Sus scrofa EML3, EMAP like 3

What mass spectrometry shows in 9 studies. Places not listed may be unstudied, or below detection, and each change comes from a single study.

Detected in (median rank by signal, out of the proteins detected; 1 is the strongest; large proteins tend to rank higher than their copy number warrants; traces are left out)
- peripheral blood mononuclear cells  #1300 of 2800 (1 study)
- lung  #2200 of 6100 (1 study)
- duodenum  #1900 of 3500 (1 study)
- lung  #2300 of 4600 (1 study)
- pancreatic ductal organoids  #3000 of 8300 (1 study)
- lung lower lobe  #1900 of 3200 (1 study)
- lung upper lobe  #2000 of 2900 (1 study)
- liver  #3200 of 5600 (1 study)
- left ventricle  #3200 of 5000 (1 study)
- right atrium  #3500 of 5200 (1 study)
- left atrium  #3600 of 5200 (1 study)
- pancreas  #4400 of 6900 (1 study)